Pseudomonas aeruginosa Zinc-type alcohol dehydrogenase-like protein (PA3567)

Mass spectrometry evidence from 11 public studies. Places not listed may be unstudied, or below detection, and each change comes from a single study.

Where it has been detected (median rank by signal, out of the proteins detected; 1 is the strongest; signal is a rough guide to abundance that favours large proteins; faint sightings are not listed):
- cultured cells (Pseudomonas aeruginosa with Pseudomonas phage WCHPA-P1)	#360 of 3400 (1 study)
- cultured cells (Pseudomonas aeruginosa with Pseudomonas phage phiKZ)	#940 of 3000 (2 studies, 850 to 1000)
- cultured cells	#960 of 2800 (9 studies, middle half 890 to 1300)
- intracellular in epithelial cells (Pseudomonas aeruginosa with Homo sapiens)	#2800 of 4200 (1 study)

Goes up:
- oxaborole-resistant mutant 10 vs wild type — Pseudomonas aeruginosa cultured in LB medium to early stationary phase — 1.8x (n=4)

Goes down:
- carbenicillin (4 h) vs untreated 4 h control — Pseudomonas aeruginosa clinical isolate LESB58 grown in cation-adjusted Mueller-Hinton broth — 2x (n=4)